Cricetulus griseus I79_004459 NF-kappa-B inhibitor-like protein 2

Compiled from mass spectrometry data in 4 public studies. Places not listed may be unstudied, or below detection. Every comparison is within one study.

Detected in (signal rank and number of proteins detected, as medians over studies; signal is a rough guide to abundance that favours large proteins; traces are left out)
  CHO-K1GS cells; no. 770 of 4700 (1 study)
  CHO cells; no. 810 of 1200 (1 study)
  CHO-K1 cells; no. 1900 of 4400 (3 studies, 1700 to 2700)

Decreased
  CHO DP-12 cells in fed-batch suspension culture, day 8 | concentrated feed (hyperosmolality) vs control medium addition, day 8 | 2-fold (n=4)
  non-antibody-producing CHO-K1GS cells grown in shake-flask culture | stationary phase (168 h) vs exponential growth phase (96 h) | 1.8-fold (n=4)